== Sus scrofa PCDH1 Protocadherin 1 [A0A287AU89] ==

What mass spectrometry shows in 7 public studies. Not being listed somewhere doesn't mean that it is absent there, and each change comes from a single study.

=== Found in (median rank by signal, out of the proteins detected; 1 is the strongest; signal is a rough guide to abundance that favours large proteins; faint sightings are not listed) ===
* caudate nucleus | rank 840 of 5100 (1 study)
* cerebral cortex | rank 820 of 4600 (1 study)
* cerebrospinal fluid | rank 380 of 740 (1 study)
* lung | rank 1500 of 4600 (1 study)
* pancreas | rank 2200 of 6900 (1 study)
* lung lower lobe | rank 1800 of 3200 (1 study)
* lung upper lobe | rank 1800 of 2900 (1 study)
* lung | rank 2600 of 6100 (1 study)
* anterior pituitary cells | rank 3000 of 6400 (1 study)
* left ventricle | rank 2700 of 5000 (1 study)
* right ventricle | rank 2800 of 5000 (1 study)
* right atrium | rank 3000 of 5200 (1 study)
* left atrium | rank 3100 of 5200 (1 study)